== Danio rerio coq8a – Atypical kinase COQ8A, mitochondrial ==

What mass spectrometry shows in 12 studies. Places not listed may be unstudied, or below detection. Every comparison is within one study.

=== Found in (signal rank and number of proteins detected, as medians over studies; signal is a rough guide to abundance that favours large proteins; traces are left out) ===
- ventricle | rank 290 of 5000 (1 study)
- atrium | rank 390 of 5300 (1 study)
- brain | rank 240 of 800 (1 study)
- larval trunk | rank 840 of 5700 (1 study)
- heart | rank 420 of 1200 (1 study)
- retina | rank 470 of 1300 (1 study)
- heart ventricle | rank 270 of 440 (1 study)
- larva | rank 1200 of 6000 (1 study)
- heart atrium | rank 550 of 830 (1 study)
- liver | rank 2000 of 5200 (1 study)
- embryo | rank 2400 of 5700 (2 studies, 1100 to 3700)

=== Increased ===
- zebrafish PAC2 embryonic cell line cultured cells | day 28 (late stationary phase) vs day 4 (early exponential phase) | 1.9-fold (n=3)